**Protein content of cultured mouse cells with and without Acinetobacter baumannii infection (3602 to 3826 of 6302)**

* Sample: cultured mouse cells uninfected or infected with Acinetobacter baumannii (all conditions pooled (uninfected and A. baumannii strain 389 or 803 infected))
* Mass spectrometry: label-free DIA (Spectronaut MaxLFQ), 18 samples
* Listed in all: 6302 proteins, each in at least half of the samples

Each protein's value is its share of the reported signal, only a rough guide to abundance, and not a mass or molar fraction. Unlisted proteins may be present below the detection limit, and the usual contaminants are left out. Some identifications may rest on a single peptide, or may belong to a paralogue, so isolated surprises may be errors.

| gene | name | amount (ppm) |
| --- | --- | --- |
| Gbp3 | Guanylate-binding protein 3 | 21 |
| Pole | DNA polymerase epsilon catalytic subunit A | 21 |
| Esf1 | ESF1 homolog | 21 |
| Tmem219 | Insulin-like growth factor-binding protein 3 receptor | 21 |
| Tmem14c | Transmembrane protein 14C | 21 |
| Grpr | Gastrin-releasing peptide receptor | 21 |
| Mrgbp | MRG/MORF4L-binding protein | 21 |
| Slc4a7 | Anion exchange protein | 21 |
| Dgke | Diacylglycerol kinase epsilon | 21 |
| Rpp25l | Ribonuclease P protein subunit p25-like protein | 21 |
| Cfap20 | Cilia- and flagella-associated protein 20 | 21 |
| Nudt19 | Acyl-coenzyme A diphosphatase NUDT19 | 21 |
| Sec61a2 | Protein transport protein Sec61 subunit alpha isoform 2 | 21 |
| Exoc4 | Exocyst complex component 4 | 21 |
| Bloc1s2 | Biogenesis of lysosome-related organelles complex 1 subunit 2 | 21 |
| Parn | Poly(A)-specific ribonuclease PARN | 21 |
| Dus3l | tRNA-dihydrouridine(47) synthase | 21 |
| Hspa2 | Heat shock-related 70 kDa protein 2 | 21 |
| Mrpl46 | Large ribosomal subunit protein mL46 | 21 |
| Hikeshi | Protein Hikeshi | 21 |
| Chek1 | Serine/threonine-protein kinase Chk1 | 21 |
| 9930111J21Rik1 | RIKEN cDNA 9930111J21 gene 1 | 20 |
| Rnf40 | E3 ubiquitin-protein ligase BRE1B | 20 |
| Ctnna1 | Catenin alpha-1 | 20 |
| Tssc4 | U5 small nuclear ribonucleoprotein TSSC4 | 20 |
| Iqsec1 | IQ motif and Sec7 domain 1 | 20 |
| Dpp7 | Dipeptidyl peptidase 2 | 20 |
| Mapre2 | Microtubule-associated protein RP/EB family member 2 | 20 |
| Timm10 | Mitochondrial import inner membrane translocase subunit Tim10 | 20 |
| Mrpl44 | Large ribosomal subunit protein mL44 | 20 |
| Cnot3 | CCR4-NOT transcription complex subunit 3 | 20 |
| Smcr8 | Guanine nucleotide exchange protein SMCR8 | 20 |
| Adnp | Activity-dependent neuroprotector homeobox protein | 20 |
| Ascc3 | Activating signal cointegrator 1 complex subunit 3 | 20 |
| Ddx51 | ATP-dependent RNA helicase DDX51 | 20 |
| P2rx4 | P2X purinoceptor 4 | 20 |
| Ensa | Alpha-endosulfine | 20 |
| Yy1 | Transcriptional repressor protein YY1 | 20 |
| Dhx37 | DEAH (Asp-Glu-Ala-His) box polypeptide 37 | 20 |
| Stx16 | Syntaxin-16 | 20 |
| Snap23 | Synaptosomal-associated protein 23 | 20 |
| Ankrd17 | Ankyrin repeat domain-containing protein 17 | 20 |
| Pik3c3 | Phosphatidylinositol 3-kinase catalytic subunit type 3 | 20 |
| Adam15 | Disintegrin and metalloproteinase domain-containing protein 15 | 20 |
| Sigmar1 | Sigma non-opioid intracellular receptor 1 | 20 |
| Gadd45gip1 | Large ribosomal subunit protein mL64 | 20 |
| Clec4e | C-type lectin domain family 4 member E | 20 |
| Paip1 | Polyadenylate binding protein-interacting protein 1 | 20 |
| Samsn1 | SAM domain-containing protein SAMSN-1 | 20 |
| Abhd17c | Alpha/beta hydrolase domain-containing protein 17C | 20 |
| Il1rn | Interleukin-1 receptor antagonist protein | 20 |
| Ngdn | Neuroguidin | 20 |
| Vhl | von Hippel-Lindau disease tumor suppressor | 20 |
| Minpp1 | Multiple inositol polyphosphate phosphatase 1 | 20 |
| Mtnd5 | NADH-ubiquinone oxidoreductase chain 5 | 20 |
| Siae | Sialate O-acetylesterase | 20 |
| Prp4k | Serine/threonine-protein kinase PRP4 homolog | 20 |
| Ciao2b | Cytosolic iron-sulfur assembly component 2B | 20 |
| Myo10 | Unconventional myosin-X | 20 |
| Wiz | Widely-interspaced zinc finger motifs | 20 |
| Ccdc6 | Coiled-coil domain-containing protein 6 | 20 |
| Bloc1s4 | Biogenesis of lysosome-related organelles complex 1 subunit 4 | 20 |
| Ncaph | Condensin complex subunit 2 | 20 |
| Kcna10 | Potassium voltage-gated channel subfamily A member 10 | 20 |
| Ubxn6 | UBX domain-containing protein 6 | 20 |
| Golga2 | Golgin subfamily A member 2 | 20 |
| Trrap | Transformation/transcription domain-associated protein | 20 |
| Trappc8 | Trafficking protein particle complex 8 | 20 |
| Ppig | Peptidyl-prolyl cis-trans isomerase G | 20 |
| Snapin | SNARE-associated protein Snapin | 20 |
| Ndufs6 | NADH dehydrogenase [ubiquinone] iron-sulfur protein 6, mitochondrial | 20 |
| Tars2 | Threonine--tRNA ligase, mitochondrial | 20 |
| Mettl26 | Methyltransferase-like 26 | 20 |
| Rbm26 | RNA-binding protein 26 | 20 |
| Cln5 | Bis(monoacylglycero)phosphate synthase CLN5 | 20 |
| Ftsj1 | tRNA (cytidine(32)/guanosine(34)-2'-O)-methyltransferase | 20 |
| Pafah2 | Platelet-activating factor acetylhydrolase 2, cytoplasmic | 20 |
| Polr1d | DNA-directed RNA polymerases I and III subunit RPAC2 | 20 |
| Gemin5 | Gem-associated protein 5 | 20 |
| Rel | Proto-oncogene c-Rel | 20 |
| Cbr4 | 3-oxoacyl-[acyl-carrier-protein] reductase | 20 |
| Smox | Spermine oxidase | 20 |
| Rbl1 | Retinoblastoma-like protein 1 | 20 |
| Spryd7 | SPRY domain-containing protein 7 | 20 |
| Prxl2b | Prostamide/prostaglandin F synthase | 20 |
| Fam241a | Uncharacterized protein FAM241A | 20 |
| Pex19 | Peroxisomal biogenesis factor 19 | 20 |
| Ube2b | Ubiquitin-conjugating enzyme E2 B | 20 |
| Mrps21 | Small ribosomal subunit protein bS21m | 20 |
| Thada | tRNA (32-2'-O)-methyltransferase regulator THADA | 20 |
| Anapc1 | Anaphase-promoting complex subunit 1 | 20 |
| Tamm41 | Phosphatidate cytidylyltransferase, mitochondrial | 20 |
| Shcbp1 | SHC SH2 domain-binding protein 1 | 20 |
| Ndufb1 | NADH dehydrogenase [ubiquinone] 1 beta subcomplex subunit 1 | 20 |
| Cr1l | Complement component receptor 1-like protein | 20 |
| Timeless | Protein timeless homolog | 20 |
| Sh3bp2 | SH3-domain binding protein 2 | 20 |
| Apaf1 | Apoptotic protease-activating factor 1 | 20 |
| Trabd | TraB domain-containing protein | 20 |
| Pip5k1a | Phosphatidylinositol 4-phosphate 5-kinase type-1 alpha | 20 |
| Maea | E3 ubiquitin-protein transferase MAEA | 20 |
| H2bc26 | Histone H2B type 3-B | 20 |
| Eefsec | Selenocysteine-specific elongation factor | 20 |
| Atg4b | Cysteine protease ATG4B | 20 |
| Macir | Macrophage immunometabolism regulator | 20 |
| Hck | Tyrosine-protein kinase HCK | 20 |
| Dhx29 | ATP-dependent RNA helicase DHX29 | 20 |
| Stn1 | CST complex subunit STN1 | 20 |
| Golga3 | Golgin subfamily A member 3 | 20 |
| Hddc2 | 5'-deoxynucleotidase HDDC2 | 20 |
| Rpp38 | Ribonuclease P protein subunit p38 | 20 |
| Cox15 | Heme A synthase COX15 | 20 |
| Ephx1 | Epoxide hydrolase | 20 |
| Lpcat1 | Lysophosphatidylcholine acyltransferase 1 | 20 |
| Arfip2 | Arfaptin-2 | 20 |
| Chchd6 | MICOS complex subunit Mic25 | 20 |
| Erc1 | ELKS/Rab6-interacting/CAST family member 1 | 19 |
| Knop1 | Lysine-rich nucleolar protein 1 | 19 |
| Kif22 | Kinesin-like protein KIF22 | 19 |
| Maip1 | m-AAA protease-interacting protein 1, mitochondrial | 19 |
| Noc3l | Nucleolar complex protein 3 homolog | 19 |
| Nfkbia | NF-kappa-B inhibitor alpha | 19 |
| Dlgap4 | Disks large-associated protein 4 | 19 |
| Fbxw11 | F-box/WD repeat-containing protein 11 | 19 |
| Mrpl2 | Large ribosomal subunit protein uL2m | 19 |
| Mtmr6 | Phosphatidylinositol-3,5-bisphosphate 3-phosphatase MTMR6 | 19 |
| Vamp4 | Vesicle-associated membrane protein 4 | 19 |
| Ddx49 | Probable ATP-dependent RNA helicase DDX49 | 19 |
| Saal1 | Protein SAAL1 | 19 |
| Malt1 | Mucosa-associated lymphoid tissue lymphoma translocation protein 1 homolog | 19 |
| Rufy2 | RUN and FYVE domain-containing protein 2 | 19 |
| Aida | Axin interactor, dorsalization-associated protein | 19 |
| Eif2b1 | Translation initiation factor eIF2B subunit alpha | 19 |
| Rnf25 | E3 ubiquitin-protein ligase RNF25 | 19 |
| Tmed3 | Transmembrane emp24 domain-containing protein 3 | 19 |
| Runx1 | Runt-related transcription factor | 19 |
| LRWD1 | Leucine-rich repeat and WD repeat-containing protein 1 | 19 |
| Rabgap1 | Rab GTPase-activating protein 1 | 19 |
| Arhgap27 | Rho GTPase-activating protein 27 | 19 |
| Hspa13 | Heat shock 70 kDa protein 13 | 19 |
| Zwilch | Protein zwilch | 19 |
| Chm | Rab proteins geranylgeranyltransferase component A 1 | 19 |
| Hdac6 | Protein deacetylase HDAC6 | 19 |
| Slc35e1 | Solute carrier family 35 member E1 | 19 |
| Bcs1l | Mitochondrial chaperone BCS1 | 19 |
| Limd1 | LIM domain-containing protein 1 | 19 |
| Pex14 | Peroxisomal membrane protein PEX14 | 19 |
| Qtrt1 | Queuine tRNA-ribosyltransferase catalytic subunit 1 | 19 |
| Camk1d | Calcium/calmodulin-dependent protein kinase type 1D | 19 |
| Dnajc21 | DnaJ homolog subfamily C member 21 | 19 |
| Mtnd4 | NADH-ubiquinone oxidoreductase chain 4 | 19 |
| Tfg | TFG protein | 19 |
| Rnaseh2c | Ribonuclease H2 subunit C | 19 |
| Pank3 | Pantothenate kinase 3 | 19 |
| Tle3 | Transducin-like enhancer protein 3 | 19 |
| Osbpl9 | Oxysterol-binding protein-related protein 9 | 19 |
| Pex5 | Peroxisomal targeting signal 1 receptor | 19 |
| Slc4a1ap | Solute carrier family 4 (anion exchanger), member 1, adaptor protein | 19 |
| Ppil4 | Peptidyl-prolyl cis-trans isomerase-like 4 | 19 |
| Pik3cg | Phosphatidylinositol 4,5-bisphosphate 3-kinase catalytic subunit gamma isoform | 19 |
| Kdsr | 3-ketodihydrosphingosine reductase | 19 |
| Ncapg2 | Condensin-2 complex subunit G2 | 19 |
| Tfb1m | Dimethyladenosine transferase 1, mitochondrial | 19 |
| Impa2 | Inositol monophosphatase 2 | 19 |
| Tbl2 | Transducin beta-like protein 2 | 19 |
| Ccna2 | Cyclin-A2 | 19 |
| Endog | Endonuclease G, mitochondrial | 19 |
| Abcb1b | ATP-dependent translocase ABCB1 | 19 |
| Ate1 | Arginyl-tRNA--protein transferase 1 | 19 |
| Anks1a | Ankyrin repeat and SAM domain-containing protein 1A | 19 |
| Cetn2 | Centrin-2 | 19 |
| Txndc15 | Thioredoxin domain-containing protein 15 | 19 |
| Eef1akmt4 | EEF1A lysine methyltransferase 4 | 19 |
| Pgpep1 | Pyroglutamyl-peptidase 1 | 19 |
| Naaa | N-acylethanolamine-hydrolyzing acid amidase | 19 |
| Taf9 | Transcription initiation factor TFIID subunit 9 | 19 |
| Cdc16 | Cell division cycle protein 16 homolog | 19 |
| Diaph2 | Protein diaphanous homolog 2 | 19 |
| Bag3 | BAG family molecular chaperone regulator 3 | 19 |
| Ctu1 | Cytoplasmic tRNA 2-thiolation protein 1 | 19 |
| Taf10 | Transcription initiation factor TFIID subunit 10 | 19 |
| Kcmf1 | E3 ubiquitin-protein ligase KCMF1 | 19 |
| Oasl2 | 2'-5'-oligoadenylate synthase-like protein 2 | 19 |
| Wdr4 | tRNA (guanine-N(7)-)-methyltransferase non-catalytic subunit WDR4 | 19 |
| Hdgfl2 | Hepatoma-derived growth factor-related protein 2 | 19 |
| Ldah | Lipid droplet-associated hydrolase | 19 |
| Sh3glb2 | Endophilin-B2 | 19 |
| Otud6b | Deubiquitinase OTUD6B | 19 |
| Coro2a | Coronin-2A | 19 |
| Rbm27 | RNA-binding protein 27 | 19 |
| Exoc5 | Exocyst complex component 5 | 19 |
| Use1 | Vesicle transport protein USE1 | 19 |
| Paxbp1 | PAX3- and PAX7-binding protein 1 | 19 |
| Cdkn2aip | CDKN2A-interacting protein | 19 |
| Borcs5 | BLOC-1-related complex subunit 5 | 18 |
| Emc6 | ER membrane protein complex subunit 6 | 18 |
| Rwdd1 | RWD domain-containing protein 1 | 18 |
| Daxx | Death domain-associated protein 6 | 18 |
| Dgkz | Diacylglycerol kinase | 18 |
| Ythdc1 | YTH domain-containing protein 1 | 18 |
| Trappc12 | Trafficking protein particle complex subunit 12 | 18 |
| Tbc1d8b | TBC1 domain family member 8B | 18 |
| Ncor1 | Nuclear receptor co-repressor 1 | 18 |
| Rnf123 | E3 ubiquitin-protein ligase RNF123 | 18 |
| Naa35 | N-alpha-acetyltransferase 35, NatC auxiliary subunit | 18 |
| Rnf149 | E3 ubiquitin-protein ligase RNF149 | 18 |
| Crbn | Protein cereblon | 18 |
| Brk1 | Protein BRICK1 | 18 |
| Hbs1l | HBS1-like protein | 18 |
| Orc1 | Origin recognition complex subunit 1 | 18 |
| Zfpl1 | Zinc finger protein-like 1 | 18 |
| Add3 | Gamma-adducin | 18 |
| Retreg1 | Reticulophagy regulator 1 | 18 |
| Tbc1d13 | TBC1 domain family member 13 | 18 |
| Abt1 | Activator of basal transcription 1 | 18 |
| Stam2 | Signal transducing adapter molecule 2 | 18 |
| Hps6 | BLOC-2 complex member HPS6 | 18 |
| Chuk | Inhibitor of nuclear factor kappa-B kinase subunit alpha | 18 |
| Klc4 | Kinesin light chain 4 | 18 |
| Tubgcp4 | Gamma-tubulin complex component 4 | 18 |
| Bod1l | Biorientation of chromosomes in cell division protein 1-like 1 | 18 |
| Nbn | Nibrin | 18 |
| Dctn5 | Dynactin subunit 5 | 18 |
| Itga6 | Integrin alpha-6 | 18 |
| Txnrd2 | Thioredoxin reductase 2, mitochondrial | 18 |